Cys1 (Cystin 1) in Rattus norvegicus

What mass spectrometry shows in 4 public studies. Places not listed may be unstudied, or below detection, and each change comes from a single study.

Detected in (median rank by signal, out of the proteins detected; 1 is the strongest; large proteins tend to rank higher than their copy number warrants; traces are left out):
  glomerulus: no. 1600 of 6200 (1 study)
  kidney tubules: no. 1700 of 5900 (1 study)
  kidney: no. 2400 of 7600 (2 studies, 1700 to 3200)
  neurointermediate lobe of pituitary: no. 4700 of 7800 (1 study)